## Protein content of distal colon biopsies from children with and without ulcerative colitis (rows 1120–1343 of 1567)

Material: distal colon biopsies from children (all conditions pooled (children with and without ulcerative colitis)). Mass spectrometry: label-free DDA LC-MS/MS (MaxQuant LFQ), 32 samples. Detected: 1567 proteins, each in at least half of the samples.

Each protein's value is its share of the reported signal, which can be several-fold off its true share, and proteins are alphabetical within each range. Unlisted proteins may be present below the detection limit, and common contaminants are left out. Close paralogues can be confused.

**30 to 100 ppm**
Alpha-1B-glycoprotein (A1BG) [P04217]; ATP-binding cassette sub-family E member 1 (ABCE1) [P61221]; Short/branched chain specific acyl-CoA dehydrogenase, mitochondrial (ACADSB) [P45954]; Acyl-coenzyme A thioesterase 1 (ACOT1/ACOT2) [Q86TX2]; Peroxisomal acyl-coenzyme A oxidase 1 (ACOX1) [Q15067]; Low molecular weight phosphotyrosine protein phosphatase (ACP1) [P24666]; Fatty acid CoA ligase Acsl3 (ACSL3) [O95573]; Acetyl-coenzyme A synthetase, cytoplasmic (ACSS2) [Q9NR19]; Alkyldihydroxyacetonephosphate synthase, peroxisomal (AGPS) [O00116]; Alpha-2-HS-glycoprotein (AHSG) [P02765]; Aldo-keto reductase family 1 member C3 (AKR1C3) [P42330]; Aldehyde dehydrogenase family 16 member A1 (ALDH16A1) [Q8IZ83]; Apolipoprotein A-IV (APOA4) [P06727].
Apolipoprotein B-100 (APOB) [P04114]; Apolipoprotein E (APOE) [P02649]; Apolipoprotein L2 (APOL2) [Q9BQE5]; ADP-ribosylation factor 5 (ARF5) [P84085]; ADP-ribosylation factor 6 (ARF6) [P62330]; ADP-ribosylation factor GTPase-activating protein 3 (ARFGAP3) [Q9NP61]; Aspartyl/asparaginyl beta-hydroxylase (ASPH) [Q12797]; Endoplasmic reticulum transmembrane helix translocase (ATP13A1) [Q9HD20]; V-type proton ATPase subunit C 1 (ATP6V1C1) [P21283]; Bcl-2-associated transcription factor 1 (BCLAF1) [Q9NYF8]; Bactericidal permeability-increasing protein (BPI) [P17213]; Basigin (BSG) [P35613]; Calcyclin-binding protein (CACYBP) [Q9HB71].
CD63 antigen (CD63) [P08962]; HLA class II histocompatibility antigen gamma chain (CD74) [P04233]; CDK5 regulatory subunit-associated protein 3 (CDK5RAP3) [Q96JB5]; Charged multivesicular body protein 1a (CHMP1A) [Q9HD42]; Charged multivesicular body protein 4a (CHMP4A/TM9SF1) [Q9BY43]; Calponin-3 (CNN3) [Q15417]; Collagen alpha-1(XV) chain (COL15A1) [P39059]; Catechol O-methyltransferase (COMT) [P21964]; Coronin-7 (CORO7) [P57737]; Cytochrome c oxidase subunit 7A2-like, mitochondrial (COX7A2L) [O14548]; Serine/threonine-protein phosphatase CPPED1 (CPPED1) [Q9BRF8]; Cleavage and polyadenylation specificity factor subunit 6 (CPSF6) [Q16630]; Probable serine carboxypeptidase CPVL (CPVL) [Q9H3G5].
Rootletin (CROCC) [Q5TZA2]; Cold shock domain-containing protein E1 (CSDE1) [O75534]; Cystatin-B (CSTB) [P04080]; C-terminal-binding protein 2 (CTBP2) [P56545]; Pro-cathepsin H (CTSH) [P09668]; Cytochrome b-245 light chain (CYBA) [P13498]; Death-associated protein 1 (DAP) [P51397]; Dehydrogenase/reductase SDR family member 4 (DHRS4) [Q9BTZ2]; Diablo IAP-binding mitochondrial protein (DIABLO) [Q9NR28]; Scavenger receptor cysteine-rich domain-containing protein DMBT1 (DMBT1) [Q9UGM3]; DnaJ homolog subfamily C member 3 (DNAJC3) [Q13217]; Aspartyl aminopeptidase (DNPEP) [Q9ULA0]; Dipeptidyl peptidase 2 (DPP7) [Q9UHL4].
Cytoplasmic dynein 1 light intermediate chain 2 (DYNC1LI2) [O43237]; 3-beta-hydroxysteroid-Delta(8),Delta(7)-isomerase (EBP) [Q15125]; 116 kDa U5 small nuclear ribonucleoprotein component (EFTUD2) [Q15029]; EH domain-containing protein 1 (EHD1) [Q9H4M9]; Eukaryotic translation initiation factor 3 subunit B (EIF3B) [P55884]; Eukaryotic translation initiation factor 4E (EIF4E) [P06730]; Eukaryotic translation initiation factor 5 (EIF5) [P55010]; Echinoderm microtubule-associated protein-like 2 (EML2) [O95834]; Endonuclease domain-containing 1 protein (ENDOD1) [O94919]; Nucleoside diphosphate phosphatase ENTPD5 (ENTPD5) [O75356]; Extended synaptotagmin-2 (ESYT2) [A0FGR8]; Electron transfer flavoprotein-ubiquinone oxidoreductase, mitochondrial (ETFDH) [Q16134]; Ena/VASP-like protein (EVL) [Q9UI08].
Junctional adhesion molecule A (F11R) [Q9Y624]; Oxaloacetate tautomerase FAHD1, mitochondrial (FAHD1) [Q6P587]; Protein FAM136A (FAM136A) [Q96C01]; Protein FAM162A (FAM162A) [Q96A26]; Mitochondrial fission 1 protein (FIS1) [Q9Y3D6]; Flotillin-1 (FLOT1) [O75955]; Flotillin-2 (FLOT2) [Q14254]; Grancalcin (GCA) [P28676]; Stalled ribosome sensor GCN1 (GCN1) [Q92616]; Growth hormone-inducible transmembrane protein (GHITM) [Q9H3K2]; Glutaminase kidney isoform, mitochondrial (GLS) [O94925]; Guanine nucleotide-binding protein G(i) subunit alpha-3 (GNAI3) [P08754]; Guanine nucleotide-binding protein G(s) subunit alpha isoforms short (GNAS) [P63092].
Glutathione peroxidase 1 (GPX1) [P07203]; Glyoxylate reductase/hydroxypyruvate reductase (GRHPR) [Q9UBQ7]; Eukaryotic peptide chain release factor GTP-binding subunit ERF3A (GSPT1/GSPT2) [P15170]; Histone H2A.V (H2AZ2/H2AZ1) [Q71UI9]; Adenosine 5'-monophosphoramidase HINT2 (HINT2) [Q9BX68]; High mobility group protein HMG-I/HMG-Y (HMGA1) [P17096]; Heterogeneous nuclear ribonucleoprotein U-like protein 1 (HNRNPUL1) [Q9BUJ2]; 11-beta-hydroxysteroid dehydrogenase type 2 (HSD11B2) [P80365]; Estradiol 17-beta-dehydrogenase 11 (HSD17B11) [Q8NBQ5]; Immunoglobulin lambda variable 3-9 (IGLV3-9/IGLV3-21/IGLV3-12) [A0A075B6K5]; Pro-interleukin-16 (IL16) [Q14005]; 2-hydroxyacyl-CoA lyase 2 (ILVBL) [A1L0T0]; Inosine-5'-monophosphate dehydrogenase 2 (IMPDH2) [P12268].
Integrin alpha-2 (ITGA2) [P17301]; Integrin alpha-M (ITGAM) [P11215]; Importin subunit alpha-3 (KPNA4) [O00629]; Glutathione S-transferase LANCL1 (LANCL1) [O43813]; LIM and senescent cell antigen-like-containing domain protein 1 (LIMS1/LIMS2) [P48059]; LIM domain only protein 7 (LMO7) [Q8WWI1]; U6 snRNA-associated Sm-like protein LSm6 (LSM6) [P62312]; U6 snRNA-associated Sm-like protein LSm8 (LSM8) [O95777]; Lanosterol synthase (LSS) [P48449]; Putative RNA-binding protein Luc7-like 2 (LUC7L2) [Q9Y383]; Acyl-protein thioesterase 1 (LYPLA1) [O75608]; Alpha-mannosidase 2 (MAN2A1) [Q16706]; Protein LYRIC (MTDH) [Q86UE4].
Mucin-5B (MUC5B) [Q9HC84]; Unconventional myosin-Ia (MYO1A) [Q9UBC5]; Unconventional myosin-Ib (MYO1B) [O43795]; Nascent polypeptide-associated complex subunit alpha (NACA) [Q13765]; Nicotinate phosphoribosyltransferase (NAPRT) [Q6XQN6]; Asparagine--tRNA ligase, cytoplasmic (NARS1) [O43776]; BOS complex subunit NCLN (NCLN) [Q969V3]; Protein NDRG1 (NDRG1) [Q92597]; NADH dehydrogenase [ubiquinone] 1 alpha subcomplex subunit 2 (NDUFA2) [O43678]; NADH dehydrogenase [ubiquinone] 1 alpha subcomplex subunit 5 (NDUFA5) [Q16718]; NADH dehydrogenase [ubiquinone] 1 beta subcomplex subunit 6 (NDUFB6) [O95139]; NADH dehydrogenase [ubiquinone] iron-sulfur protein 2, mitochondrial (NDUFS2) [O75306]; Protein Niban 2 (NIBAN2) [Q96TA1].
Nidogen-2 (NID2) [Q14112]; Protein NipSnap homolog 1 (NIPSNAP1) [Q9BPW8]; Deaminated glutathione amidase (NIT1) [Q86X76]; Cleavage and polyadenylation specificity factor subunit 5 (NUDT21) [O43809]; Nuclear pore membrane glycoprotein 210 (NUP210) [Q8TEM1]; Olfactomedin-4 (OLFM4) [Q6UX06]; Dynamin-like GTPase OPA1, mitochondrial (OPA1) [O60313]; Platelet-activating factor acetylhydrolase IB subunit beta (PAFAH1B1) [P43034]; Serine/threonine-protein kinase PAK 2 (PAK2) [Q13177]; Protein mono-ADP-ribosyltransferase PARP4 (PARP4) [Q9UKK3]; Propionyl-CoA carboxylase alpha chain, mitochondrial (PCCA) [P05165]; Propionyl-CoA carboxylase beta chain, mitochondrial (PCCB) [P05166]; Prenylcysteine oxidase 1 (PCYOX1) [Q9UHG3].
28 kDa heat- and acid-stable phosphoprotein (PDAP1) [Q13442]; Phosphopentomutase (PGM2) [Q96G03]; Phosphoacetylglucosamine mutase (PGM3) [O95394]; Phosphoglucomutase-like protein 5 (PGM5) [Q15124]; 5'-3' exonuclease PLD3 (PLD3) [Q8IV08]; Plasmalemma vesicle-associated protein (PLVAP) [Q9BX97]; Mitochondrial-processing peptidase subunit alpha (PMPCA) [Q10713]; Purine nucleoside phosphorylase (PNP) [P00491]; NADPH--cytochrome P450 reductase (POR) [P16435]; Inorganic pyrophosphatase 2, mitochondrial (PPA2) [Q9H2U2]; Peptidyl-prolyl cis-trans isomerase F, mitochondrial (PPIF) [P30405]; Protein phosphatase 1 regulatory subunit 12A (PPP1R12A) [O14974]; Protein phosphatase 3 catalytic subunit alpha (PPP3CA) [Q08209].
Proteasome subunit beta type-2 (PSMB2) [P49721]; 26S proteasome regulatory subunit 6A (PSMC3) [P17980]; 26S proteasome non-ATPase regulatory subunit 13 (PSMD13) [Q9UNM6]; 26S proteasome non-ATPase regulatory subunit 3 (PSMD3) [O43242]; 26S proteasome non-ATPase regulatory subunit 8 (PSMD8) [P48556]; Parathymosin (PTMS) [P20962]; Ras-related protein Rab-18 (RAB18) [Q9NP72]; Ras-related protein Rab-27A (RAB27A) [P51159]; Ras-related protein Rab-35 (RAB35) [Q15286]; Regulator of microtubule dynamics protein 1 (RMDN1) [Q96DB5]; Large ribosomal subunit protein eL38 (RPL38) [P63173]; Ribosomal L1 domain-containing protein 1 (RSL1D1) [O76021]; Ras suppressor protein 1 (RSU1) [Q15404].
Protein S100-A14 (S100A14) [Q9HCY8]; Phosphatidylinositol-3-phosphatase SAC1 (SACM1L) [Q9NTJ5]; Ribosome maturation protein SBDS (SBDS) [Q9Y3A5]; Secretory carrier-associated membrane protein 2 (SCAMP2) [O15127]; Stromal cell-derived factor 2-like protein 1 (SDF2L1) [Q9HCN8]; Protein transport protein Sec24C (SEC24C) [P53992]; Serpin B9 (SERPINB9) [P50453]; Splicing factor 3A subunit 2 (SF3A2) [Q15428]; Splicing factor 3A subunit 3 (SF3A3) [Q12874]; Splicing factor 3B subunit 2 (SF3B2) [Q13435]; Sideroflexin-3 (SFXN3) [Q9BWM7]; Sphingosine-1-phosphate lyase 1 (SGPL1) [O95470]; SH3 domain-containing kinase-binding protein 1 (SH3KBP1) [Q96B97].
Sialate O-acetylesterase (SIAE) [Q9HAT2]; Electrogenic aspartate/glutamate antiporter SLC25A13, mitochondrial (SLC25A13) [Q9UJS0]; Mitochondrial carnitine/acylcarnitine carrier protein (SLC25A20) [O43772]; Acetyl-coenzyme A transporter 1 (SLC33A1) [O00400]; SWI/SNF complex subunit SMARCC2 (SMARCC2) [Q8TAQ2]; Structural maintenance of chromosomes protein 1A (SMC1A) [Q14683]; Structural maintenance of chromosomes protein 3 (SMC3) [Q9UQE7]; Small nuclear ribonucleoprotein G (SNRPG/SNRPGP15) [P62308]; Sorting nexin-1 (SNX1) [Q13596]; Sorbitol dehydrogenase (SORD) [Q00796]; Serine protease inhibitor Kazal-type 1 (SPINK1) [P00995]; Signal recognition particle subunit SRP72 (SRP72) [O76094]; Serrate RNA effector molecule homolog (SRRT) [Q9BXP5].
Lupus La protein (SSB) [P05455]; FACT complex subunit SSRP1 (SSRP1) [Q08945]; Suppressor of tumorigenicity 14 protein (ST14) [Q9Y5Y6]; Serine-threonine kinase receptor-associated protein (STRAP) [Q9Y3F4]; Dolichyl-diphosphooligosaccharide--protein glycosyltransferase subunit STT3B (STT3B) [Q8TCJ2]; Syntaxin-12 (STX12) [Q86Y82]; Sulfotransferase 1B1 (SULT1B1) [O43704]; Surfeit locus protein 4 (SURF4) [O15260]; Tyrosine-protein kinase SYK (SYK) [P43405]; Synaptopodin-2 (SYNPO2) [Q9UMS6]; TATA-binding protein-associated factor 2N (TAF15) [Q92804]; Very-long-chain enoyl-CoA reductase (TECR) [Q9NZ01]; THUMP domain-containing protein 1 (THUMPD1) [Q9NXG2].
Tight junction protein 2 (TJP2) [Q9UDY2]; Tensin-1 (TNS1) [Q9HBL0]; Tenascin-X (TNXB) [P22105]; Torsin-1A-interacting protein 1 (TOR1AIP1) [Q5JTV8]; Tripeptidyl-peptidase 2 (TPP2) [P29144]; Nucleoprotein TPR (TPR) [P12270]; Tetratricopeptide repeat protein 38 (TTC38) [Q5R3I4]; Thioredoxin reductase 1, cytoplasmic (TXNRD1) [Q16881]; Ubiquitin-ribosomal protein eL40 fusion protein (UBA52) [P62987]; Ubiquitin-like modifier-activating enzyme 6 (UBA6) [A0AVT1]; NEDD8-conjugating enzyme Ubc12 (UBE2M) [P61081]; Ubiquitin-conjugating enzyme E2 variant 2 (UBE2V2) [Q15819]; Nucleolar transcription factor 1 (UBTF) [P17480].
Prefoldin subunit 3 (VBP1) [P61758]; von Willebrand factor (VWF) [P04275]; Actin-binding protein WASF2 (WASF2) [Q9Y6W5]; Xaa-Pro aminopeptidase 1 (XPNPEP1) [Q9NQW7]; Tyrosine--tRNA ligase, cytoplasmic (YARS1) [P54577]; Zinc finger CCCH-type antiviral protein 1 (ZC3HAV1) [Q7Z2W4]; Zymogen granule membrane protein 16 (ZG16) [O60844]; CAAX prenyl protease 1 homolog (ZMPSTE24) [O75844]; Zinc finger Ran-binding domain-containing protein 2 (ZRANB2) [O95218].

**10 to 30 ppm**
N-acetylgalactosaminyltransferase 7 (GALNT7) [Q86SF2]; GTPase IMAP family member 4 (GIMAP4) [Q9NUV9]; Ladinin-1 (LAD1) [O00515]; Protein lin-7 homolog C (LIN7C) [Q9NUP9]; RNA-binding protein 47 (RBM47) [A0AV96]; Heterogeneous nuclear ribonucleoprotein Q (SYNCRIP) [O60506]; Transmembrane protein 214 (TMEM214) [Q6NUQ4].